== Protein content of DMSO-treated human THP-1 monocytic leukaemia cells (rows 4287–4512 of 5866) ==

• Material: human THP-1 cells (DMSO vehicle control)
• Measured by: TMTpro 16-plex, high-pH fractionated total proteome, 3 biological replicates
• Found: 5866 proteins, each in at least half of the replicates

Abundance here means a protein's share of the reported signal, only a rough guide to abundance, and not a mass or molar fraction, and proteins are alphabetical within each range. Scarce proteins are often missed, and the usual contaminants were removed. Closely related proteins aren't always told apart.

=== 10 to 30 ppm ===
{"Gene": "ABCA2", "Description": "ATP-binding cassette sub-family A member 2"}
{"Gene": "ABCC1", "Description": "Multidrug resistance-associated protein 1"}
{"Gene": "ABRACL", "Description": "Costars family protein ABRACL"}
{"Gene": "ACOT6", "Description": "Acyl-coenzyme A thioesterase 6"}
{"Gene": "ANKRD28", "Description": "Serine/threonine-protein phosphatase 6 regulatory ankyrin repeat subunit A"}
{"Gene": "ARFIP2", "Description": "Arfaptin-2"}
{"Gene": "ARHGEF11", "Description": "Rho guanine nucleotide exchange factor 11"}
{"Gene": "ARMC5", "Description": "Armadillo repeat-containing protein 5"}
{"Gene": "ARMCX3", "Description": "Armadillo repeat-containing X-linked protein 3"}
{"Gene": "ATP2B1", "Description": "Plasma membrane calcium-transporting ATPase 1"}
{"Gene": "AZIN2", "Description": "Antizyme inhibitor 2"}
{"Gene": "B4GALT1", "Description": "Beta-1,4-galactosyltransferase 1"}
{"Gene": "BABAM2", "Description": "BRISC and BRCA1-A complex member 2"}
{"Gene": "BDP1", "Description": "Transcription factor TFIIIB component B'' homolog"}
{"Gene": "BIRC2", "Description": "Baculoviral IAP repeat-containing protein 2"}
{"Gene": "BLTP3B", "Description": "Bridge-like lipid transfer protein family member 3B"}
{"Gene": "BOLA2", "Description": "BolA-like protein 2"}
{"Gene": "BRAP", "Description": "BRCA1-associated protein"}
{"Gene": "BRD1", "Description": "Bromodomain-containing protein 1"}
{"Gene": "BUD23", "Description": "18S rRNA (guanine-N(7))-methyltransferase"}
{"Gene": "C11orf98", "Description": "Uncharacterized protein C11orf98"}
{"Gene": "C15orf39", "Description": "Uncharacterized protein C15orf39"}
{"Gene": "CANT1", "Description": "Soluble calcium-activated nucleotidase 1"}
{"Gene": "CASP6", "Description": "Caspase-6"}
{"Gene": "CASP8AP2", "Description": "CASP8-associated protein 2"}
{"Gene": "CCDC137", "Description": "Coiled-coil domain-containing protein 137"}
{"Gene": "CD33", "Description": "Myeloid cell surface antigen CD33"}
{"Gene": "CD70", "Description": "CD70 antigen"}
{"Gene": "CDC45", "Description": "Cell division control protein 45 homolog"}
{"Gene": "CDCA3", "Description": "Cell division cycle-associated protein 3"}
{"Gene": "CDKN2C", "Description": "Cyclin-dependent kinase 4 inhibitor C"}
{"Gene": "CDS2", "Description": "Phosphatidate cytidylyltransferase 2"}
{"Gene": "CEP128", "Description": "Centrosomal protein of 128 kDa"}
{"Gene": "CEP135", "Description": "Centrosomal protein of 135 kDa"}
{"Gene": "CEP152", "Description": "Centrosomal protein of 152 kDa"}
{"Gene": "CHD9", "Description": "Chromodomain-helicase-DNA-binding protein 9"}
{"Gene": "CHMP2B", "Description": "Charged multivesicular body protein 2b"}
{"Gene": "CHP1", "Description": "Calcineurin B homologous protein 1"}
{"Gene": "CHTOP", "Description": "Chromatin target of PRMT1 protein"}
{"Gene": "COMMD10", "Description": "COMM domain-containing protein 10"}
{"Gene": "COPS8", "Description": "COP9 signalosome complex subunit 8"}
{"Gene": "COQ7", "Description": "NADPH-dependent 3-demethoxyubiquinone 3-hydroxylase, mitochondrial"}
{"Gene": "CROT", "Description": "Peroxisomal carnitine O-octanoyltransferase"}
{"Gene": "CTU1", "Description": "Cytoplasmic tRNA 2-thiolation protein 1"}
{"Gene": "CTU2", "Description": "Cytoplasmic tRNA 2-thiolation protein 2"}
{"Gene": "CUL7", "Description": "Cullin-7"}
{"Gene": "DAD1", "Description": "Dolichyl-diphosphooligosaccharide--protein glycosyltransferase subunit DAD1"}
{"Gene": "DAGLB", "Description": "Diacylglycerol lipase-beta"}
{"Gene": "DAPK3", "Description": "Death-associated protein kinase 3"}
{"Gene": "DIS3L", "Description": "DIS3-like exonuclease 1"}
{"Gene": "DMRTA2", "Description": "Doublesex- and mab-3-related transcription factor A2"}
{"Gene": "DUS2", "Description": "tRNA-dihydrouridine(20) synthase [NAD(P)+]-like"}
{"Gene": "DYNLL2", "Description": "Dynein light chain 2, cytoplasmic"}
{"Gene": "EBAG9", "Description": "Receptor-binding cancer antigen expressed on SiSo cells"}
{"Gene": "EDEM1", "Description": "ER degradation-enhancing alpha-mannosidase-like protein 1"}
{"Gene": "EDRF1", "Description": "Erythroid differentiation-related factor 1"}
{"Gene": "ELL", "Description": "RNA polymerase II elongation factor ELL"}
{"Gene": "EMC8", "Description": "ER membrane protein complex subunit 8"}
{"Gene": "EPN3", "Description": "Epsin-3"}
{"Gene": "EXOSC5", "Description": "Exosome complex component RRP46"}
{"Gene": "EYA3", "Description": "Protein phosphatase EYA3"}
{"Gene": "FADS1", "Description": "Acyl-CoA (8-3)-desaturase"}
{"Gene": "FANCA", "Description": "Fanconi anemia group A protein"}
{"Gene": "FBXO11", "Description": "F-box only protein 11"}
{"Gene": "FBXO6", "Description": "F-box only protein 6"}
{"Gene": "FCER1G", "Description": "High affinity immunoglobulin epsilon receptor subunit gamma"}
{"Gene": "FES", "Description": "Tyrosine-protein kinase Fes/Fps"}
{"Gene": "FGGY", "Description": "FGGY carbohydrate kinase domain-containing protein"}
{"Gene": "FHIP2A", "Description": "FHF complex subunit HOOK interacting protein 2A"}
{"Gene": "FIBP", "Description": "Acidic fibroblast growth factor intracellular-binding protein"}
{"Gene": "FIGNL1", "Description": "Fidgetin-like protein 1"}
{"Gene": "FN3KRP", "Description": "Ketosamine-3-kinase"}
{"Gene": "GDAP1", "Description": "Ganglioside-induced differentiation-associated protein 1"}
{"Gene": "GGACT", "Description": "Gamma-glutamylaminecyclotransferase"}
{"Gene": "GHDC", "Description": "GH3 domain-containing protein"}
{"Gene": "GNB4", "Description": "Guanine nucleotide-binding protein subunit beta-4"}
{"Gene": "GOLGA7", "Description": "Golgin subfamily A member 7"}
{"Gene": "GPAA1", "Description": "GPI-anchor transamidase component GPAA1"}
{"Gene": "GPATCH11", "Description": "G patch domain-containing protein 11"}
{"Gene": "GPN3", "Description": "GPN-loop GTPase 3"}
{"Gene": "HAUS2", "Description": "HAUS augmin-like complex subunit 2"}
{"Gene": "HAUS5", "Description": "HAUS augmin-like complex subunit 5"}
{"Gene": "HIRA", "Description": "Protein HIRA"}
{"Gene": "HIRIP3", "Description": "HIRA-interacting protein 3"}
{"Gene": "HMGN3", "Description": "High mobility group nucleosome-binding domain-containing protein 3"}
{"Gene": "HPS5", "Description": "BLOC-2 complex member HPS5"}
{"Gene": "HUS1", "Description": "Checkpoint protein HUS1"}
{"Gene": "IER3IP1", "Description": "Immediate early response 3-interacting protein 1"}
{"Gene": "IFRD2", "Description": "Interferon-related developmental regulator 2"}
{"Gene": "IFT122", "Description": "Intraflagellar transport protein 122 homolog"}
{"Gene": "IMP4", "Description": "U3 small nucleolar ribonucleoprotein protein IMP4"}
{"Gene": "ING3", "Description": "Inhibitor of growth protein 3"}
{"Gene": "INPP1", "Description": "Inositol polyphosphate 1-phosphatase"}
{"Gene": "INTS8", "Description": "Integrator complex subunit 8"}
{"Gene": "ISCU", "Description": "Iron-sulfur cluster assembly enzyme ISCU"}
{"Gene": "ISG15", "Description": "Ubiquitin-like protein ISG15"}
{"Gene": "IVNS1ABP", "Description": "Influenza virus NS1A-binding protein"}
{"Gene": "JAGN1", "Description": "Protein jagunal homolog 1"}
{"Gene": "JTB", "Description": "Protein JTB"}
{"Gene": "KCMF1", "Description": "E3 ubiquitin-protein ligase KCMF1"}
{"Gene": "KCTD5", "Description": "BTB/POZ domain-containing protein KCTD5"}
{"Gene": "KLC4", "Description": "Kinesin light chain 4"}
{"Gene": "KRAS", "Description": "GTPase KRas"}
{"Gene": "LDAH", "Description": "Lipid droplet-associated hydrolase"}
{"Gene": "LSM5", "Description": "U6 snRNA-associated Sm-like protein LSm5"}
{"Gene": "LYRM7", "Description": "Complex III assembly factor LYRM7"}
{"Gene": "LZTR1", "Description": "Leucine-zipper-like transcriptional regulator 1"}
{"Gene": "MALSU1", "Description": "Mitochondrial assembly of ribosomal large subunit protein 1"}
{"Gene": "MASTL", "Description": "Serine/threonine-protein kinase greatwall"}
{"Gene": "MED10", "Description": "Mediator of RNA polymerase II transcription subunit 10"}
{"Gene": "MED19", "Description": "Mediator of RNA polymerase II transcription subunit 19"}
{"Gene": "METTL1", "Description": "tRNA (guanine-N(7)-)-methyltransferase"}
{"Gene": "METTL17", "Description": "Ribosome assembly protein METTL17, mitochondrial"}
{"Gene": "METTL2B", "Description": "tRNA N(3)-cytidine methyltransferase METTL2B"}
{"Gene": "MIS12", "Description": "Protein MIS12 homolog"}
{"Gene": "MLST8", "Description": "Target of rapamycin complex subunit LST8"}
{"Gene": "MLX", "Description": "Max-like protein X"}
{"Gene": "MRFAP1", "Description": "MORF4 family-associated protein 1"}
{"Gene": "MRPL17", "Description": "Large ribosomal subunit protein bL17m"}
{"Gene": "MRPS25", "Description": "Small ribosomal subunit protein mS25"}
{"Gene": "MTRR", "Description": "Methionine synthase reductase"}
{"Gene": "MYB", "Description": "Transcriptional activator Myb"}
{"Gene": "NAA20", "Description": "N-alpha-acetyltransferase 20"}
{"Gene": "NCALD", "Description": "Neurocalcin-delta"}
{"Gene": "NDOR1", "Description": "NADPH-dependent diflavin oxidoreductase 1"}
{"Gene": "NEPRO", "Description": "Nucleolus and neural progenitor protein"}
{"Gene": "NKTR", "Description": "NK-tumor recognition protein"}
{"Gene": "NQO2", "Description": "Ribosyldihydronicotinamide dehydrogenase [quinone]"}
{"Gene": "NR2C2AP", "Description": "Nuclear receptor 2C2-associated protein"}
{"Gene": "OCIAD2", "Description": "OCIA domain-containing protein 2"}
{"Gene": "OTUD7B", "Description": "OTU domain-containing protein 7B"}
{"Gene": "OXR1", "Description": "Oxidation resistance protein 1"}
{"Gene": "PAAF1", "Description": "Proteasomal ATPase-associated factor 1"}
{"Gene": "PAK1IP1", "Description": "p21-activated protein kinase-interacting protein 1"}
{"Gene": "PAPOLG", "Description": "Poly(A) polymerase gamma"}
{"Gene": "PASK", "Description": "PAS domain-containing serine/threonine-protein kinase"}
{"Gene": "PDRG1", "Description": "p53 and DNA damage-regulated protein 1"}
{"Gene": "PDSS2", "Description": "All trans-polyprenyl-diphosphate synthase PDSS2"}
{"Gene": "PFDN4", "Description": "Prefoldin subunit 4"}
{"Gene": "PHYH", "Description": "Phytanoyl-CoA dioxygenase, peroxisomal"}
{"Gene": "PIAS1", "Description": "E3 SUMO-protein ligase PIAS1"}
{"Gene": "PIGN", "Description": "GPI ethanolamine phosphate transferase 1"}
{"Gene": "PLPP6", "Description": "Polyisoprenoid diphosphate/phosphate phosphohydrolase PLPP6"}
{"Gene": "POLR3D", "Description": "DNA-directed RNA polymerase III subunit RPC4"}
{"Gene": "POMK", "Description": "Protein O-mannose kinase"}
{"Gene": "PPP1R3G", "Description": "Protein phosphatase 1 regulatory subunit 3G"}
{"Gene": "PRAME", "Description": "Melanoma antigen preferentially expressed in tumors"}
{"Gene": "PRKD2", "Description": "Serine/threonine-protein kinase D2"}
{"Gene": "PRTN3", "Description": "Myeloblastin"}
{"Gene": "PRUNE1", "Description": "Exopolyphosphatase PRUNE1"}
{"Gene": "PTTG1IP", "Description": "Pituitary tumor-transforming gene 1 protein-interacting protein"}
{"Gene": "RAD54B", "Description": "DNA repair and recombination protein RAD54B"}
{"Gene": "RAI1", "Description": "Retinoic acid-induced protein 1"}
{"Gene": "RANBP10", "Description": "Ran-binding protein 10"}
{"Gene": "RAPGEF1", "Description": "Rap guanine nucleotide exchange factor 1"}
{"Gene": "RASSF4", "Description": "Ras association domain-containing protein 4"}
{"Gene": "RBFA", "Description": "Putative ribosome-binding factor A, mitochondrial"}
{"Gene": "RBMS1", "Description": "RNA-binding motif, single-stranded-interacting protein 1"}
{"Gene": "RCCD1", "Description": "RCC1 domain-containing protein 1"}
{"Gene": "RCOR3", "Description": "REST corepressor 3"}
{"Gene": "REL", "Description": "Proto-oncogene c-Rel"}
{"Gene": "RGPD8", "Description": "RANBP2-like and GRIP domain-containing protein 8"}
{"Gene": "RING1", "Description": "E3 ubiquitin-protein ligase RING1"}
{"Gene": "RMI1", "Description": "RecQ-mediated genome instability protein 1"}
{"Gene": "RNF220", "Description": "E3 ubiquitin-protein ligase RNF220"}
{"Gene": "RPA3", "Description": "Replication protein A 14 kDa subunit"}
{"Gene": "RPP25", "Description": "Ribonuclease P protein subunit p25"}
{"Gene": "RPP38", "Description": "Ribonuclease P protein subunit p38"}
{"Gene": "RPUSD4", "Description": "Pseudouridylate synthase RPUSD4, mitochondrial"}
{"Gene": "RRP36", "Description": "Ribosomal RNA processing protein 36 homolog"}
{"Gene": "RUNX1", "Description": "Runt-related transcription factor 1"}
{"Gene": "S100A10", "Description": "Protein S100-A10"}
{"Gene": "SASH3", "Description": "SAM and SH3 domain-containing protein 3"}
{"Gene": "SEC11A", "Description": "Signal peptidase complex catalytic subunit SEC11A"}
{"Gene": "SENP6", "Description": "Sentrin-specific protease 6"}
{"Gene": "SH3GLB2", "Description": "Endophilin-B2"}
{"Gene": "SHPRH", "Description": "E3 ubiquitin-protein ligase SHPRH"}
{"Gene": "SLC30A1", "Description": "Proton-coupled zinc antiporter SLC30A1"}
{"Gene": "SLC30A7", "Description": "Zinc transporter 7"}
{"Gene": "SLC7A1", "Description": "High affinity cationic amino acid transporter 1"}
{"Gene": "SLC7A11", "Description": "Cystine/glutamate transporter"}
{"Gene": "SMAD4", "Description": "Mothers against decapentaplegic homolog 4"}
{"Gene": "SNAPC4", "Description": "snRNA-activating protein complex subunit 4"}
{"Gene": "SNX12", "Description": "Sorting nexin-12"}
{"Gene": "SQLE", "Description": "Squalene monooxygenase"}
{"Gene": "SRP19", "Description": "Signal recognition particle 19 kDa protein"}
{"Gene": "SSBP4", "Description": "Single-stranded DNA-binding protein 4"}
{"Gene": "ST14", "Description": "Suppressor of tumorigenicity 14 protein"}
{"Gene": "STRIP1", "Description": "Striatin-interacting protein 1"}
{"Gene": "STX3", "Description": "Syntaxin-3"}
{"Gene": "STX5", "Description": "Syntaxin-5"}
{"Gene": "SUMF1", "Description": "Formylglycine-generating enzyme"}
{"Gene": "SYNGR2", "Description": "Synaptogyrin-2"}
{"Gene": "TAF8", "Description": "Transcription initiation factor TFIID subunit 8"}
{"Gene": "TBPL1", "Description": "TATA box-binding protein-like 1"}
{"Gene": "TDG", "Description": "G/T mismatch-specific thymine DNA glycosylase"}
{"Gene": "TEFM", "Description": "Transcription elongation factor, mitochondrial"}
{"Gene": "TENT4B", "Description": "Terminal nucleotidyltransferase 4B"}
{"Gene": "THAP12", "Description": "52 kDa repressor of the inhibitor of the protein kinase"}
{"Gene": "THG1L", "Description": "Probable tRNA(His) guanylyltransferase"}
{"Gene": "TICRR", "Description": "Treslin"}
{"Gene": "TLE3", "Description": "Transducin-like enhancer protein 3"}
{"Gene": "TMA16", "Description": "Translation machinery-associated protein 16"}
{"Gene": "TMEM115", "Description": "Transmembrane protein 115"}
{"Gene": "TMEM201", "Description": "Transmembrane protein 201"}
{"Gene": "TMEM205", "Description": "Transmembrane protein 205"}
{"Gene": "TMEM245", "Description": "Transmembrane protein 245"}
{"Gene": "TMEM59", "Description": "Transmembrane protein 59"}
{"Gene": "TMOD1", "Description": "Tropomodulin-1"}
{"Gene": "TPK1", "Description": "Thiamine pyrophosphokinase 1"}
{"Gene": "TRADD", "Description": "Tumor necrosis factor receptor type 1-associated DEATH domain protein"}
{"Gene": "TRAPPC9", "Description": "Trafficking protein particle complex subunit 9"}
{"Gene": "TRIM27", "Description": "Zinc finger protein RFP"}
{"Gene": "TRIM32", "Description": "E3 ubiquitin-protein ligase TRIM32"}
{"Gene": "TRMT112", "Description": "Multifunctional methyltransferase subunit TRM112-like protein"}
{"Gene": "TRNAU1AP", "Description": "tRNA selenocysteine 1-associated protein 1"}
{"Gene": "TUBB2B", "Description": "Tubulin beta-2B chain"}
{"Gene": "TXNL4B", "Description": "Thioredoxin-like protein 4B"}
{"Gene": "UBE2C", "Description": "Ubiquitin-conjugating enzyme E2 C"}
{"Gene": "UFC1", "Description": "Ubiquitin-fold modifier-conjugating enzyme 1"}
{"Gene": "UNG", "Description": "Uracil-DNA glycosylase"}
{"Gene": "USP37", "Description": "Ubiquitin carboxyl-terminal hydrolase 37"}
{"Gene": "VPS52", "Description": "Vacuolar protein sorting-associated protein 52 homolog"}
{"Gene": "WAC", "Description": "WW domain-containing adapter protein with coiled-coil"}
{"Gene": "WBP2", "Description": "WW domain-binding protein 2"}
{"Gene": "ZFC3H1", "Description": "Zinc finger C3H1 domain-containing protein"}